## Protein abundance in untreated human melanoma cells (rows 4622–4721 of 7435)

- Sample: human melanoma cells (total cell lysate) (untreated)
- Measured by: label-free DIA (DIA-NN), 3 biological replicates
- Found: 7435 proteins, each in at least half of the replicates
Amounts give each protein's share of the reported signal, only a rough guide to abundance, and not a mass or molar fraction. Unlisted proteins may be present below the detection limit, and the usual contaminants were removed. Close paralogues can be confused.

{"rank": 4622, "gene": "NSUN6", "accession": "Q8TEA1", "description": "tRNA (cytosine(72)-C(5))-methyltransferase NSUN6", "abundance (ppm)": 12, "seen_in": "3/3"}
{"rank": 4623, "gene": "CHAF1A", "accession": "Q13111", "description": "Chromatin assembly factor 1 subunit A", "abundance (ppm)": 12, "seen_in": "3/3"}
{"rank": 4624, "gene": "TTF2", "accession": "Q9UNY4", "description": "Transcription termination factor 2", "abundance (ppm)": 12, "seen_in": "3/3"}
{"rank": 4625, "gene": "HEATR1", "accession": "Q9H583", "description": "HEAT repeat-containing protein 1", "abundance (ppm)": 12, "seen_in": "3/3"}
{"rank": 4626, "gene": "NDFIP1", "accession": "Q9BT67", "description": "NEDD4 family-interacting protein 1", "abundance (ppm)": 12, "seen_in": "3/3"}
{"rank": 4627, "gene": "RAPGEF2", "accession": "Q9Y4G8", "description": "Rap guanine nucleotide exchange factor 2", "abundance (ppm)": 12, "seen_in": "3/3"}
{"rank": 4628, "gene": "TBP", "accession": "P20226", "description": "TATA-box-binding protein", "abundance (ppm)": 12, "seen_in": "3/3"}
{"rank": 4629, "gene": "TOR1A", "accession": "O14656", "description": "Torsin-1A", "abundance (ppm)": 12, "seen_in": "3/3"}
{"rank": 4630, "gene": "SRBD1", "accession": "Q8N5C6", "description": "S1 RNA-binding domain-containing protein 1", "abundance (ppm)": 12, "seen_in": "3/3"}
{"rank": 4631, "gene": "SLC39A10", "accession": "Q9ULF5", "description": "Zinc transporter ZIP10", "abundance (ppm)": 12, "seen_in": "3/3"}
{"rank": 4632, "gene": "CCDC97", "accession": "Q96F63", "description": "Coiled-coil domain-containing protein 97", "abundance (ppm)": 12, "seen_in": "3/3"}
{"rank": 4633, "gene": "KLHDC4", "accession": "Q8TBB5", "description": "Kelch domain-containing protein 4", "abundance (ppm)": 12, "seen_in": "3/3"}
{"rank": 4634, "gene": "SERPINF1", "accession": "P36955", "description": "Pigment epithelium-derived factor", "abundance (ppm)": 12, "seen_in": "3/3"}
{"rank": 4635, "gene": "ALG8", "accession": "Q9BVK2", "description": "Dolichyl pyrophosphate Glc1Man9GlcNAc2 alpha-1,3-glucosyltransferase", "abundance (ppm)": 12, "seen_in": "2/3"}
{"rank": 4636, "gene": "INTS6", "accession": "Q9UL03", "description": "Integrator complex subunit 6", "abundance (ppm)": 12, "seen_in": "3/3"}
{"rank": 4637, "gene": "TLE5", "accession": "Q08117", "description": "TLE family member 5", "abundance (ppm)": 12, "seen_in": "3/3"}
{"rank": 4638, "gene": "MRPL22", "accession": "Q9NWU5", "description": "Large ribosomal subunit protein uL22m", "abundance (ppm)": 12, "seen_in": "3/3"}
{"rank": 4639, "gene": "LPCAT2", "accession": "Q7L5N7", "description": "Lysophosphatidylcholine acyltransferase 2", "abundance (ppm)": 12, "seen_in": "3/3"}
{"rank": 4640, "gene": "SAMM50", "accession": "Q9Y512", "description": "Sorting and assembly machinery component 50 homolog", "abundance (ppm)": 12, "seen_in": "3/3"}
{"rank": 4641, "gene": "AUP1", "accession": "Q9Y679", "description": "Lipid droplet-regulating VLDL assembly factor AUP1", "abundance (ppm)": 12, "seen_in": "3/3"}
{"rank": 4642, "gene": "ZBTB8OS", "accession": "Q8IWT0", "description": "Protein archease", "abundance (ppm)": 12, "seen_in": "3/3"}
{"rank": 4643, "gene": "YEATS4", "accession": "O95619", "description": "YEATS domain-containing protein 4", "abundance (ppm)": 12, "seen_in": "3/3"}
{"rank": 4644, "gene": "SPRYD7", "accession": "Q5W111", "description": "SPRY domain-containing protein 7", "abundance (ppm)": 12, "seen_in": "3/3"}
{"rank": 4645, "gene": "ATG4B", "accession": "Q9Y4P1", "description": "Cysteine protease ATG4B", "abundance (ppm)": 12, "seen_in": "3/3"}
{"rank": 4646, "gene": "MED13L", "accession": "Q71F56", "description": "Mediator of RNA polymerase II transcription subunit 13-like", "abundance (ppm)": 11, "seen_in": "3/3"}
{"rank": 4647, "gene": "MRPS27", "accession": "Q92552", "description": "Small ribosomal subunit protein mS27", "abundance (ppm)": 11, "seen_in": "3/3"}
{"rank": 4648, "gene": "ISCA2", "accession": "Q86U28", "description": "Iron-sulfur cluster assembly 2 homolog, mitochondrial", "abundance (ppm)": 11, "seen_in": "3/3"}
{"rank": 4649, "gene": "PAM", "accession": "P19021", "description": "Peptidyl-glycine alpha-amidating monooxygenase", "abundance (ppm)": 11, "seen_in": "3/3"}
{"rank": 4650, "gene": "ARL2BP", "accession": "Q9Y2Y0", "description": "ADP-ribosylation factor-like protein 2-binding protein", "abundance (ppm)": 11, "seen_in": "3/3"}
{"rank": 4651, "gene": "NR1H2", "accession": "P55055", "description": "Oxysterols receptor LXR-beta", "abundance (ppm)": 11, "seen_in": "3/3"}
{"rank": 4652, "gene": "SLC25A22", "accession": "Q9H936", "description": "Mitochondrial glutamate carrier 1", "abundance (ppm)": 11, "seen_in": "3/3"}
{"rank": 4653, "gene": "LRATD2", "accession": "Q96KN1", "description": "Protein LRATD2", "abundance (ppm)": 11, "seen_in": "3/3"}
{"rank": 4654, "gene": "SEC63", "accession": "Q9UGP8", "description": "Translocation protein SEC63 homolog", "abundance (ppm)": 11, "seen_in": "3/3"}
{"rank": 4655, "gene": "SLC26A11", "accession": "Q86WA9", "description": "Sodium-independent sulfate anion transporter", "abundance (ppm)": 11, "seen_in": "3/3"}
{"rank": 4656, "gene": "MRFAP1", "accession": "Q9Y605", "description": "MORF4 family-associated protein 1", "abundance (ppm)": 11, "seen_in": "3/3"}
{"rank": 4657, "gene": "PHKA1", "accession": "P46020", "description": "Phosphorylase b kinase regulatory subunit alpha, skeletal muscle isoform", "abundance (ppm)": 11, "seen_in": "3/3"}
{"rank": 4658, "gene": "UPRT", "accession": "Q96BW1", "description": "Uracil phosphoribosyltransferase homolog", "abundance (ppm)": 11, "seen_in": "3/3"}
{"rank": 4659, "gene": "NLK", "accession": "Q9UBE8", "description": "Serine/threonine-protein kinase NLK", "abundance (ppm)": 11, "seen_in": "3/3"}
{"rank": 4660, "gene": "RBM15", "accession": "Q96T37", "description": "RNA-binding protein 15", "abundance (ppm)": 11, "seen_in": "3/3"}
{"rank": 4661, "gene": "DSN1", "accession": "Q9H410", "description": "Kinetochore-associated protein DSN1 homolog", "abundance (ppm)": 11, "seen_in": "3/3"}
{"rank": 4662, "gene": "SCAMP4", "accession": "Q969E2", "description": "Secretory carrier-associated membrane protein 4", "abundance (ppm)": 11, "seen_in": "3/3"}
{"rank": 4663, "gene": "TMEM9", "accession": "Q9P0T7", "description": "Proton-transporting V-type ATPase complex assembly regulator TMEM9", "abundance (ppm)": 11, "seen_in": "3/3"}
{"rank": 4664, "gene": "LONRF2", "accession": "Q1L5Z9", "description": "LON peptidase N-terminal domain and RING finger protein 2", "abundance (ppm)": 11, "seen_in": "3/3"}
{"rank": 4665, "gene": "PWP1", "accession": "Q13610", "description": "Periodic tryptophan protein 1 homolog", "abundance (ppm)": 11, "seen_in": "3/3"}
{"rank": 4666, "gene": "ANKRD40", "accession": "Q6AI12", "description": "Ankyrin repeat domain-containing protein 40", "abundance (ppm)": 11, "seen_in": "3/3"}
{"rank": 4667, "gene": "TEX10", "accession": "Q9NXF1", "description": "Testis-expressed protein 10", "abundance (ppm)": 11, "seen_in": "3/3"}
{"rank": 4668, "gene": "NEDD9", "accession": "Q14511", "description": "Enhancer of filamentation 1", "abundance (ppm)": 11, "seen_in": "3/3"}
{"rank": 4669, "gene": "KIAA2013", "accession": "Q8IYS2", "description": "Uncharacterized protein KIAA2013", "abundance (ppm)": 11, "seen_in": "3/3"}
{"rank": 4670, "gene": "TAF5L", "accession": "O75529", "description": "TAF5-like RNA polymerase II p300/CBP-associated factor-associated factor 65 kDa subunit 5L", "abundance (ppm)": 11, "seen_in": "3/3"}
{"rank": 4671, "gene": "BIRC3/BIRC2", "accession": "Q13489", "description": "Baculoviral IAP repeat-containing protein 3", "abundance (ppm)": 11, "seen_in": "3/3"}
{"rank": 4672, "gene": "PHF8", "accession": "Q9UPP1", "description": "Histone lysine demethylase PHF8", "abundance (ppm)": 11, "seen_in": "3/3"}
{"rank": 4673, "gene": "LRCH3", "accession": "Q96II8", "description": "DISP complex protein LRCH3", "abundance (ppm)": 11, "seen_in": "3/3"}
{"rank": 4674, "gene": "TGDS", "accession": "O95455", "description": "dTDP-D-glucose 4,6-dehydratase", "abundance (ppm)": 11, "seen_in": "3/3"}
{"rank": 4675, "gene": "SUSD5", "accession": "O60279", "description": "Sushi domain-containing protein 5", "abundance (ppm)": 11, "seen_in": "3/3"}
{"rank": 4676, "gene": "PEX14", "accession": "O75381", "description": "Peroxisomal membrane protein PEX14", "abundance (ppm)": 11, "seen_in": "3/3"}
{"rank": 4677, "gene": "GOLGA5", "accession": "Q8TBA6", "description": "Golgin subfamily A member 5", "abundance (ppm)": 11, "seen_in": "3/3"}
{"rank": 4678, "gene": "KDM4A", "accession": "O75164", "description": "Lysine-specific demethylase 4A", "abundance (ppm)": 11, "seen_in": "3/3"}
{"rank": 4679, "gene": "OXNAD1", "accession": "Q96HP4", "description": "Oxidoreductase NAD-binding domain-containing protein 1", "abundance (ppm)": 11, "seen_in": "3/3"}
{"rank": 4680, "gene": "TSPYL1", "accession": "Q9H0U9", "description": "Testis-specific Y-encoded-like protein 1", "abundance (ppm)": 11, "seen_in": "3/3"}
{"rank": 4681, "gene": "SETDB1", "accession": "Q15047", "description": "Histone-lysine N-methyltransferase SETDB1", "abundance (ppm)": 11, "seen_in": "3/3"}
{"rank": 4682, "gene": "SLC20A1", "accession": "Q8WUM9", "description": "Sodium-dependent phosphate transporter 1", "abundance (ppm)": 11, "seen_in": "3/3"}
{"rank": 4683, "gene": "RPS6KA1", "accession": "Q15418", "description": "Ribosomal protein S6 kinase alpha-1", "abundance (ppm)": 11, "seen_in": "3/3"}
{"rank": 4684, "gene": "HELLS", "accession": "Q9NRZ9", "description": "Lymphoid-specific helicase", "abundance (ppm)": 11, "seen_in": "3/3"}
{"rank": 4685, "gene": "MRPL1", "accession": "Q9BYD6", "description": "Large ribosomal subunit protein uL1m", "abundance (ppm)": 11, "seen_in": "3/3"}
{"rank": 4686, "gene": "LAMB2", "accession": "P55268", "description": "Laminin subunit beta-2", "abundance (ppm)": 11, "seen_in": "3/3"}
{"rank": 4687, "gene": "ZFHX3", "accession": "Q15911", "description": "Zinc finger homeobox protein 3", "abundance (ppm)": 11, "seen_in": "3/3"}
{"rank": 4688, "gene": "BST2", "accession": "Q10589", "description": "Bone marrow stromal antigen 2", "abundance (ppm)": 11, "seen_in": "3/3"}
{"rank": 4689, "gene": "PLIN2", "accession": "Q99541", "description": "Perilipin-2", "abundance (ppm)": 11, "seen_in": "3/3"}
{"rank": 4690, "gene": "DHRS1", "accession": "Q96LJ7", "description": "Dehydrogenase/reductase SDR family member 1", "abundance (ppm)": 11, "seen_in": "3/3"}
{"rank": 4691, "gene": "MRPL41", "accession": "Q8IXM3", "description": "Large ribosomal subunit protein mL41", "abundance (ppm)": 11, "seen_in": "3/3"}
{"rank": 4692, "gene": "BLOC1S5", "accession": "Q8TDH9", "description": "Biogenesis of lysosome-related organelles complex 1 subunit 5", "abundance (ppm)": 11, "seen_in": "3/3"}
{"rank": 4693, "gene": "RLIG1", "accession": "Q8N999", "description": "RNA ligase 1", "abundance (ppm)": 11, "seen_in": "3/3"}
{"rank": 4694, "gene": "MTMR12", "accession": "Q9C0I1", "description": "Myotubularin-related protein 12", "abundance (ppm)": 11, "seen_in": "3/3"}
{"rank": 4695, "gene": "MAP7D3", "accession": "Q8IWC1", "description": "MAP7 domain-containing protein 3", "abundance (ppm)": 11, "seen_in": "3/3"}
{"rank": 4696, "gene": "VPS37B", "accession": "Q9H9H4", "description": "Vacuolar protein sorting-associated protein 37B", "abundance (ppm)": 11, "seen_in": "3/3"}
{"rank": 4697, "gene": "IGF2BP1", "accession": "Q9NZI8", "description": "Insulin-like growth factor 2 mRNA-binding protein 1", "abundance (ppm)": 11, "seen_in": "3/3"}
{"rank": 4698, "gene": "ACOT11", "accession": "Q8WXI4", "description": "Acyl-coenzyme A thioesterase 11", "abundance (ppm)": 11, "seen_in": "3/3"}
{"rank": 4699, "gene": "CHERP", "accession": "Q8IWX8", "description": "Calcium homeostasis endoplasmic reticulum protein", "abundance (ppm)": 11, "seen_in": "3/3"}
{"rank": 4700, "gene": "MAK16", "accession": "Q9BXY0", "description": "Protein MAK16 homolog", "abundance (ppm)": 11, "seen_in": "3/3"}
{"rank": 4701, "gene": "KBTBD6/KBTBD7", "accession": "Q86V97", "description": "Kelch repeat and BTB domain-containing protein 6", "abundance (ppm)": 11, "seen_in": "3/3"}
{"rank": 4702, "gene": "NCBP3", "accession": "Q53F19", "description": "Nuclear cap-binding protein subunit 3", "abundance (ppm)": 11, "seen_in": "3/3"}
{"rank": 4703, "gene": "POLK", "accession": "Q9UBT6", "description": "DNA polymerase kappa", "abundance (ppm)": 11, "seen_in": "3/3"}
{"rank": 4704, "gene": "FAM111B", "accession": "Q6SJ93", "description": "Serine protease FAM111B", "abundance (ppm)": 11, "seen_in": "3/3"}
{"rank": 4705, "gene": "RBM7", "accession": "Q9Y580", "description": "RNA-binding protein 7", "abundance (ppm)": 11, "seen_in": "3/3"}
{"rank": 4706, "gene": "DNAJB14", "accession": "Q8TBM8", "description": "DnaJ homolog subfamily B member 14", "abundance (ppm)": 11, "seen_in": "3/3"}
{"rank": 4707, "gene": "PCDH1", "accession": "Q08174", "description": "Protocadherin-1", "abundance (ppm)": 11, "seen_in": "3/3"}
{"rank": 4708, "gene": "MLKL", "accession": "Q8NB16", "description": "Mixed lineage kinase domain-like protein", "abundance (ppm)": 11, "seen_in": "3/3"}
{"rank": 4709, "gene": "DDRGK1", "accession": "Q96HY6", "description": "DDRGK domain-containing protein 1", "abundance (ppm)": 11, "seen_in": "3/3"}
{"rank": 4710, "gene": "RRP8", "accession": "O43159", "description": "Ribosomal RNA-processing protein 8", "abundance (ppm)": 11, "seen_in": "3/3"}
{"rank": 4711, "gene": "FIBP", "accession": "O43427", "description": "Acidic fibroblast growth factor intracellular-binding protein", "abundance (ppm)": 11, "seen_in": "3/3"}
{"rank": 4712, "gene": "NHSL1", "accession": "Q5SYE7", "description": "NHS-like protein 1", "abundance (ppm)": 11, "seen_in": "3/3"}
{"rank": 4713, "gene": "BLTP3A", "accession": "Q6BDS2", "description": "Bridge-like lipid transfer protein family member 3A", "abundance (ppm)": 11, "seen_in": "3/3"}
{"rank": 4714, "gene": "NOL6", "accession": "Q9H6R4", "description": "Nucleolar protein 6", "abundance (ppm)": 11, "seen_in": "3/3"}
{"rank": 4715, "gene": "COX7A2", "accession": "P14406", "description": "Cytochrome c oxidase subunit 7A2, mitochondrial", "abundance (ppm)": 11, "seen_in": "2/3"}
{"rank": 4716, "gene": "SLC18B1", "accession": "Q6NT16", "description": "MFS-type transporter SLC18B1", "abundance (ppm)": 11, "seen_in": "3/3"}
{"rank": 4717, "gene": "OSBPL2", "accession": "Q9H1P3", "description": "Oxysterol-binding protein-related protein 2", "abundance (ppm)": 11, "seen_in": "3/3"}
{"rank": 4718, "gene": "GGT7", "accession": "Q9UJ14", "description": "Glutathione hydrolase 7", "abundance (ppm)": 11, "seen_in": "3/3"}
{"rank": 4719, "gene": "PTCD3", "accession": "Q96EY7", "description": "Small ribosomal subunit protein mS39", "abundance (ppm)": 11, "seen_in": "3/3"}
{"rank": 4720, "gene": "PIAS2", "accession": "O75928", "description": "E3 SUMO-protein ligase PIAS2", "abundance (ppm)": 11, "seen_in": "3/3"}
{"rank": 4721, "gene": "RAB8A", "accession": "P61006", "description": "Ras-related protein Rab-8A", "abundance (ppm)": 11, "seen_in": "3/3"}